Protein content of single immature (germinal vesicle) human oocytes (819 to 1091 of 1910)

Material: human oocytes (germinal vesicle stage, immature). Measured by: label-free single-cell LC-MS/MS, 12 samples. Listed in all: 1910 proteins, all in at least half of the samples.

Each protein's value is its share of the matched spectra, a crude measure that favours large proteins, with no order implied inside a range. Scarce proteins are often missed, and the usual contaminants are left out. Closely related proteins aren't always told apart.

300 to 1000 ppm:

| Symbol | Accession | Protein name |
| --- | --- | --- |
| ACTL8 | Q9H568 | Actin-like protein 8 |
| AIP | O00170 | AH receptor-interacting protein |
| CAPNS1 | P04632 | Calpain small subunit 1 |
| CPNE1 | Q99829 | Copine-1 |
| EIF3B | P55884 | Eukaryotic translation initiation factor 3 subunit B |
| ETF1 | P62495 | Eukaryotic peptide chain release factor subunit 1 |
| GLRX | P35754 | Glutaredoxin-1 |
| ISCU | Q9H1K1 | Iron-sulfur cluster assembly enzyme ISCU |
| PACSIN2 | Q9UNF0 | Protein kinase C and casein kinase substrate in neurons protein 2 |
| PDAP1 | Q13442 | 28 kDa heat- and acid-stable phosphoprotein |
| PSMD5 | Q16401 | 26S proteasome non-ATPase regulatory subunit 5 |
| RAB3GAP2 | Q9H2M9 | Rab3 GTPase-activating protein non-catalytic subunit |
| RAC1 | P63000 | Ras-related C3 botulinum toxin substrate 1 |
| RDX | P35241 | Radixin |
| RPS13 | P62277 | Small ribosomal subunit protein uS15 |
| SMARCA2 | P51531 | SWI/SNF-related matrix-associated actin-dependent regulator of chromatin subfamily A member 2 |
| UBE2M | P61081 | NEDD8-conjugating enzyme Ubc12 |
| UBFD1 | O14562 | Ubiquitin domain-containing protein UBFD1 |
| UFC1 | Q9Y3C8 | Ubiquitin-fold modifier-conjugating enzyme 1 |

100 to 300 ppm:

| Gene name | Accession | Name |
| --- | --- | --- |
| ABCE1 | P61221 | ATP-binding cassette sub-family E member 1 |
| ACAD8 | Q9UKU7 | Isobutyryl-CoA dehydrogenase, mitochondrial |
| ACOX1 | Q15067 | Peroxisomal acyl-coenzyme A oxidase 1 |
| ADK | P55263 | Adenosine kinase |
| ADPGK | Q9BRR6 | ADP-dependent glucokinase |
| ALDH3A2 | P51648 | Aldehyde dehydrogenase family 3 member A2 |
| AMDHD2 | Q9Y303 | N-acetylglucosamine-6-phosphate deacetylase |
| ANXA11 | P50995 | Annexin A11 |
| AP1S1 | P61966 | AP-1 complex subunit sigma-1A |
| AP2A1 | O95782 | AP-2 complex subunit alpha-1 |
| AP2M1 | Q96CW1 | AP-2 complex subunit mu |
| APBA1 | Q02410 | Amyloid-beta A4 precursor protein-binding family A member 1 |
| APOO | Q9BUR5 | MICOS complex subunit MIC26 |
| ARL1 | P40616 | ADP-ribosylation factor-like protein 1 |
| ARPC4 | P59998 | Actin-related protein 2/3 complex subunit 4 |
| ASL | P04424 | Argininosuccinate lyase |
| ATG3 | Q9NT62 | Ubiquitin-like-conjugating enzyme ATG3 |
| ATG7 | O95352 | Ubiquitin-like modifier-activating enzyme ATG7 |
| ATOX1 | O00244 | Copper transport protein ATOX1 |
| ATP5ME | P56385 | ATP synthase F(0) complex subunit e, mitochondrial |
| ATP6V0A1 | Q93050 | V-type proton ATPase 116 kDa subunit a 1 |
| ATP6V1D | Q9Y5K8 | V-type proton ATPase subunit D |
| ATP6V1G1 | O75348 | V-type proton ATPase subunit G 1 |
| ATP6V1H | Q9UI12 | V-type proton ATPase subunit H |
| BAIAP2L1 | Q9UHR4 | BAR/IMD domain-containing adapter protein 2-like 1 |
| BANF1 | O75531 | Barrier-to-autointegration factor |
| BASP1 | P80723 | Brain acid soluble protein 1 |
| BOLA2 | Q9H3K6 | BolA-like protein 2 |
| BSG | P35613 | Basigin |
| BUB1B | O60566 | Mitotic checkpoint serine/threonine-protein kinase BUB1 beta |
| C1orf50 | Q9BV19 | Uncharacterized protein C1orf50 |
| CAB39 | Q9Y376 | Calcium-binding protein 39 |
| CCDC90B | Q9GZT6 | Coiled-coil domain-containing protein 90B, mitochondrial |
| CCS | O14618 | Copper chaperone for superoxide dismutase |
| CD59 | P13987 | CD59 glycoprotein |
| CDK1 | P06493 | Cyclin-dependent kinase 1 |
| CFL2 | Q9Y281 | Cofilin-2 |
| CGREF1 | Q99674 | Cell growth regulator with EF hand domain protein 1 |
| CHCHD3 | Q9NX63 | MICOS complex subunit MIC19 |
| CHCHD6 | Q9BRQ6 | MICOS complex subunit MIC25 |
| CHORDC1 | Q9UHD1 | Cysteine and histidine-rich domain-containing protein 1 |
| CLTB | P09497 | Clathrin light chain B |
| CNOT1 | A5YKK6 | CCR4-NOT transcription complex subunit 1 |
| CNP | P09543 | 2',3'-cyclic-nucleotide 3'-phosphodiesterase |
| CNPY3 | Q9BT09 | Protein canopy homolog 3 |
| COMMD4 | Q9H0A8 | COMM domain-containing protein 4 |
| COMMD8 | Q9NX08 | COMM domain-containing protein 8 |
| COPE | O14579 | Coatomer subunit epsilon |
| COX6B1 | P14854 | Cytochrome c oxidase subunit 6B1 |
| CRK | P46108 | Adapter molecule crk |
| CSDE1 | O75534 | Cold shock domain-containing protein E1 |
| CYB5A | P00167 | Cytochrome b5 |
| CYBC1 | Q9BQA9 | Cytochrome b-245 chaperone 1 |
| CYCS | P99999 | Cytochrome c |
| CZIB | Q9NWV4 | CXXC motif containing zinc binding protein |
| DDT | P30046 | D-dopachrome decarboxylase |
| DERL1 | Q9BUN8 | Derlin-1 |
| DHX29 | Q7Z478 | ATP-dependent RNA helicase DHX29 |
| DNAJB9 | Q9UBS3 | DnaJ homolog subfamily B member 9 |
| DNAJC11 | Q9NVH1 | DnaJ homolog subfamily C member 11 |
| DNMT1 | P26358 | DNA (cytosine-5)-methyltransferase 1 |
| DNPEP | Q9ULA0 | Aspartyl aminopeptidase |
| DTYMK | P23919 | Thymidylate kinase |
| DYNLRB1 | Q9NP97 | Dynein light chain roadblock-type 1 |
| EDF1 | O60869 | Endothelial differentiation-related factor 1 |
| EEF1A2 | Q05639 | Elongation factor 1-alpha 2 |
| EEF1B2 | P24534 | Elongation factor 1-beta |
| EEF1E1 | O43324 | Eukaryotic translation elongation factor 1 epsilon-1 |
| EFHD2 | Q96C19 | EF-hand domain-containing protein D2 |
| EHD1 | Q9H4M9 | EH domain-containing protein 1 |
| EIF3A | Q14152 | Eukaryotic translation initiation factor 3 subunit A |
| EIF3E | P60228 | Eukaryotic translation initiation factor 3 subunit E |
| EIF3K | Q9UBQ5 | Eukaryotic translation initiation factor 3 subunit K |
| EIF3L | Q9Y262 | Eukaryotic translation initiation factor 3 subunit L |
| EIF4B | P23588 | Eukaryotic translation initiation factor 4B |
| EIF4E | P06730 | Eukaryotic translation initiation factor 4E |
| ELOC | Q15369 | Elongin-C |
| ERLIN2 | O94905 | Erlin-2 |
| FAM98B | Q52LJ0 | Protein FAM98B |
| FARSA | Q9Y285 | Phenylalanine--tRNA ligase alpha subunit |
| FLAD1 | Q8NFF5 | FAD synthase |
| FOCAD | Q5VW36 | Focadhesin |
| FSCN1 | Q16658 | Fascin |
| G3BP2 | Q9UN86 | Ras GTPase-activating protein-binding protein 2 |
| GAA | P10253 | Lysosomal alpha-glucosidase |
| GALNT2 | Q10471 | Polypeptide N-acetylgalactosaminyltransferase 2 |
| GBF1 | Q92538 | Golgi-specific brefeldin A-resistance guanine nucleotide exchange factor 1 |
| GCHFR | P30047 | GTP cyclohydrolase 1 feedback regulatory protein |
| GET4 | Q7L5D6 | Golgi to ER traffic protein 4 homolog |
| GGH | Q92820 | Gamma-glutamyl hydrolase |
| GLOD4 | Q9HC38 | Glyoxalase domain-containing protein 4 |
| GNAI3 | P08754 | Guanine nucleotide-binding protein G(i) subunit alpha-3 |
| GRPEL1 | Q9HAV7 | GrpE protein homolog 1, mitochondrial |
| GSDME | O60443 | Gasdermin-E |
| H2AC1 | Q96QV6 | Histone H2A type 1-A |
| H3-3A | P84243 | Histone H3.3 |
| HEXA | P06865 | Beta-hexosaminidase subunit alpha |
| HOOK1 | Q9UJC3 | Protein Hook homolog 1 |
| HVCN1 | Q96D96 | Voltage-gated hydrogen channel 1 |
| IL17B | Q9UHF5 | Interleukin-17B |
| IPO7 | O95373 | Importin-7 |
| IZUMO1R | A6ND01 | Sperm-egg fusion protein Juno |
| KALRN | O60229 | Kalirin |
| KHK | P50053 | Ketohexokinase |
| KPNA2 | P52292 | Importin subunit alpha-1 |
| L2HGDH | Q9H9P8 | L-2-hydroxyglutarate dehydrogenase, mitochondrial |
| LAMTOR1 | Q6IAA8 | Ragulator complex protein LAMTOR1 |
| LARP1 | Q6PKG0 | La-related protein 1 |
| LDLRAP1 | Q5SW96 | Low density lipoprotein receptor adapter protein 1 |
| LGALS8 | O00214 | Galectin-8 |
| LPCAT1 | Q8NF37 | Lysophosphatidylcholine acyltransferase 1 |
| LSM1 | O15116 | U6 snRNA-associated Sm-like protein LSm1 |
| LSM3 | P62310 | U6 snRNA-associated Sm-like protein LSm3 |
| LTA4H | P09960 | Leukotriene A-4 hydrolase |
| LYPLAL1 | Q5VWZ2 | Lysophospholipase-like protein 1 |
| MARS1 | P56192 | Methionine--tRNA ligase, cytoplasmic |
| MAT2A | P31153 | S-adenosylmethionine synthase isoform type-2 |
| MAT2B | Q9NZL9 | Methionine adenosyltransferase 2 subunit beta |
| MCAM | P43121 | Cell surface glycoprotein MUC18 |
| MRPL24 | Q96A35 | Large ribosomal subunit protein uL24m |
| MRPL43 | Q8N983 | Large ribosomal subunit protein mL43 |
| MRPL44 | Q9H9J2 | Large ribosomal subunit protein mL44 |
| MRPL47 | Q9HD33 | Large ribosomal subunit protein uL29m |
| MT-CO2 | P00403 | Cytochrome c oxidase subunit 2 |
| MTCH2 | Q9Y6C9 | Mitochondrial carrier homolog 2 |
| MTPN | P58546 | Myotrophin |
| MTX1 | Q13505 | Metaxin-1 |
| MVK | Q03426 | Mevalonate kinase |
| MYCBP | Q99417 | c-Myc-binding protein |
| NADSYN1 | Q6IA69 | Glutamine-dependent NAD(+) synthetase |
| NAGK | Q9UJ70 | N-acetyl-D-glucosamine kinase |
| NANS | Q9NR45 | N-acetylneuraminate-9-phosphate synthase |
| NAPG | Q99747 | Gamma-soluble NSF attachment protein |
| NDRG3 | Q9UGV2 | Protein NDRG3 |
| NDUFS2 | O75306 | NADH dehydrogenase [ubiquinone] iron-sulfur protein 2, mitochondrial |
| NDUFV2 | P19404 | NADH dehydrogenase [ubiquinone] flavoprotein 2, mitochondrial |
| NEDD8 | Q15843 | Ubiquitin-like protein NEDD8 |
| NIF3L1 | Q9GZT8 | NIF3-like protein 1 |
| NIT1 | Q86X76 | Deaminated glutathione amidase |
| NPM1 | P06748 | Nucleophosmin |
| NTPCR | Q9BSD7 | Cancer-related nucleoside-triphosphatase |
| NUDT5 | Q9UKK9 | ADP-sugar pyrophosphatase |
| NUP93 | Q8N1F7 | Nuclear pore complex protein Nup93 |
| OGDHL | Q9ULD0 | 2-oxoglutarate dehydrogenase-like, mitochondrial |
| OSBPL8 | Q9BZF1 | Oxysterol-binding protein-related protein 8 |
| OTULIN | Q96BN8 | Ubiquitin thioesterase otulin |
| OVCH1 | Q7RTY7 | Ovochymase-1 |
| OXCT1 | P55809 | Succinyl-CoA:3-ketoacid coenzyme A transferase 1, mitochondrial |
| PAFAH2 | Q99487 | Platelet-activating factor acetylhydrolase 2, cytoplasmic |
| PAK1 | Q13153 | Serine/threonine-protein kinase PAK 1 |
| PCBP2 | Q15366 | Poly(rC)-binding protein 2 |
| PDIA5 | Q14554 | Protein disulfide-isomerase A5 |
| PEX11B | O96011 | Peroxisomal membrane protein 11B |
| PFN2 | P35080 | Profilin-2 |
| PGA3 | P0DJD8 | Pepsin A-3 |
| PGP | A6NDG6 | Glycerol-3-phosphate phosphatase |
| PHYHD1 | Q5SRE7 | Phytanoyl-CoA dioxygenase domain-containing protein 1 |
| PMPCB | O75439 | Mitochondrial-processing peptidase subunit beta |
| PODXL | O00592 | Podocalyxin |
| POMGNT2 | Q8NAT1 | Protein O-linked-mannose beta-1,4-N-acetylglucosaminyltransferase 2 |
| PPID | Q08752 | Peptidyl-prolyl cis-trans isomerase D |
| PPOX | P50336 | Protoporphyrinogen oxidase |
| PPP1CA | P62136 | Serine/threonine-protein phosphatase PP1-alpha catalytic subunit |
| PPP2R5D | Q14738 | Serine/threonine-protein phosphatase 2A 56 kDa regulatory subunit delta isoform |
| PSAP | P07602 | Prosaposin |
| PSMA2 | P25787 | Proteasome subunit alpha type-2 |
| PSMB2 | P49721 | Proteasome subunit beta type-2 |
| PSMB3 | P49720 | Proteasome subunit beta type-3 |
| PSMB4 | P28070 | Proteasome subunit beta type-4 |
| PTPMT1 | Q8WUK0 | Phosphatidylglycerophosphatase and protein-tyrosine phosphatase 1 |
| QARS1 | P47897 | Glutamine--tRNA ligase |
| QNG1 | Q5T6V5 | Queuosine 5'-phosphate N-glycosylase/hydrolase |
| RAB18 | Q9NP72 | Ras-related protein Rab-18 |
| RAB1B | Q9H0U4 | Ras-related protein Rab-1B |
| RAB22A | Q9UL26 | Ras-related protein Rab-22A |
| RAB3D | O95716 | Ras-related protein Rab-3D |
| RBP1 | P09455 | Retinol-binding protein 1 |
| RCN2 | Q14257 | Reticulocalbin-2 |
| RETREG3 | Q86VR2 | Reticulophagy regulator 3 |
| RPA3 | P35244 | Replication protein A 14 kDa subunit |
| RPL13 | P26373 | Large ribosomal subunit protein eL13 |
| RPL18A | Q02543 | Large ribosomal subunit protein eL20 |
| RPL21 | P46778 | Large ribosomal subunit protein eL21 |
| RPL28 | P46779 | Large ribosomal subunit protein eL28 |
| RPL6 | Q02878 | Large ribosomal subunit protein eL6 |
| RPS10 | P46783 | Small ribosomal subunit protein eS10 |
| RPS12 | P25398 | Small ribosomal subunit protein eS12 |
| RPS15A | P62244 | Small ribosomal subunit protein uS8 |
| RPS18 | P62269 | Small ribosomal subunit protein uS13 |
| RPS24 | P62847 | Small ribosomal subunit protein eS24 |
| RPS5 | P46782 | Small ribosomal subunit protein uS7 |
| RRAGA | Q7L523 | Ras-related GTP-binding protein A |
| RTN4IP1 | Q8WWV3 | NAD(P)H oxidoreductase RTN4IP1, mitochondrial |
| SAR1A | Q9NR31 | Small COPII coat GTPase SAR1A |
| SDHB | P21912 | Succinate dehydrogenase [ubiquinone] iron-sulfur subunit, mitochondrial |
| SEPHS2 | Q99611 | Selenide, water dikinase 2 |
| SEPTIN11 | Q9NVA2 | Septin-11 |
| SEPTIN7 | Q16181 | Septin-7 |
| SH3GL2 | Q99962 | Endophilin-A1 |
| SIRT5 | Q9NXA8 | NAD-dependent protein deacylase sirtuin-5, mitochondrial |
| SKIC8 | Q9GZS3 | Superkiller complex protein 8 |
| SLC25A20 | O43772 | Mitochondrial carnitine/acylcarnitine carrier protein |
| SLC27A4 | Q6P1M0 | Long-chain fatty acid transport protein 4 |
| SLC9A6 | Q92581 | Sodium/hydrogen exchanger 6 |
| SLIRP | Q9GZT3 | SRA stem-loop-interacting RNA-binding protein, mitochondrial |
| SNX2 | O60749 | Sorting nexin-2 |
| SSR4 | P51571 | Translocon-associated protein subunit delta |
| STK38L | Q9Y2H1 | Serine/threonine-protein kinase 38-like |
| STT3A | P46977 | Dolichyl-diphosphooligosaccharide--protein glycosyltransferase subunit STT3A |
| STX3 | Q13277 | Syntaxin-3 |
| STXBP3 | O00186 | Syntaxin-binding protein 3 |
| SYPL1 | Q16563 | Synaptophysin-like protein 1 |
| TATDN1 | Q6P1N9 | Deoxyribonuclease TATDN1 |
| TBCC | Q15814 | Tubulin-specific chaperone C |
| TBCE | Q15813 | Tubulin-specific chaperone E |
| TCL1B | O95988 | T-cell leukemia/lymphoma protein 1B |
| TCOF1 | Q13428 | Treacle protein |
| TDRD6 | O60522 | Tudor domain-containing protein 6 |
| THEM6 | Q8WUY1 | Protein THEM6 |
| THOP1 | P52888 | Thimet oligopeptidase |
| TIMM50 | Q3ZCQ8 | Mitochondrial import inner membrane translocase subunit TIM50 |
| TKFC | Q3LXA3 | Triokinase/FMN cyclase |
| TLN1 | Q9Y490 | Talin-1 |
| TMED10 | P49755 | Transmembrane emp24 domain-containing protein 10 |
| TMED9 | Q9BVK6 | Transmembrane emp24 domain-containing protein 9 |
| TMEM11 | P17152 | Transmembrane protein 11, mitochondrial |
| TMEM126A | Q9H061 | Transmembrane protein 126A |
| TMEM256 | Q8N2U0 | Transmembrane protein 256 |
| TMEM43 | Q9BTV4 | Transmembrane protein 43 |
| TMX1 | Q9H3N1 | Thioredoxin-related transmembrane protein 1 |
| TPD52 | P55327 | Tumor protein D52 |
| TPD52L2 | O43399 | Tumor protein D54 |
| TRIM71 | Q2Q1W2 | E3 ubiquitin-protein ligase TRIM71 |
| TRMT10C | Q7L0Y3 | tRNA methyltransferase 10 homolog C |
| TSNAX | Q99598 | Translin-associated protein X |
| TSTD1 | Q8NFU3 | Thiosulfate:glutathione sulfurtransferase |
| TUBA1B | P68363 | Tubulin alpha-1B chain |
| TUBGCP2 | Q9BSJ2 | Gamma-tubulin complex component 2 |
| TXN | P10599 | Thioredoxin |
| TXNDC12 | O95881 | Thioredoxin domain-containing protein 12 |
| UBE2D3 | P61077 | Ubiquitin-conjugating enzyme E2 D3 |
| UBE2K | P61086 | Ubiquitin-conjugating enzyme E2 K |
| UBE2L3 | P68036 | Ubiquitin-conjugating enzyme E2 L3 |
| UBE2Z | Q9H832 | Ubiquitin-conjugating enzyme E2 Z |
| UBQLN1 | Q9UMX0 | Ubiquilin-1 |
| UHRF2 | Q96PU4 | E3 ubiquitin-protein ligase UHRF2 |
| UPF1 | Q92900 | Regulator of nonsense transcripts 1 |
| UQCRFS1 | P47985 | Cytochrome b-c1 complex subunit Rieske, mitochondrial |
| UQCRH | P07919 | Cytochrome b-c1 complex subunit 6, mitochondrial |
| USP15 | Q9Y4E8 | Ubiquitin carboxyl-terminal hydrolase 15 |
| VAMP3 | Q15836 | Vesicle-associated membrane protein 3 |
| VLDLR | P98155 | Very low-density lipoprotein receptor |
| VTA1 | Q9NP79 | Vacuolar protein sorting-associated protein VTA1 homolog |
| WDR44 | Q5JSH3 | WD repeat-containing protein 44 |